DDX31, RNA helicase in Chlorocebus sabaeus

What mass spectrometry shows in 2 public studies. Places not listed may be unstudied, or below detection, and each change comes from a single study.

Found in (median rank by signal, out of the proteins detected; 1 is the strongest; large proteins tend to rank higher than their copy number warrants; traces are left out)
  Vero E6 cells (Chlorocebus sabaeus with Severe acute respiratory syndrome coronavirus 2) [no. 2200 of 6100 (1 study)]
  Vero E6 cells [no. 2200 of 6100 (1 study)]
  COS-7 cells [no. 4800 of 7900 (1 study)]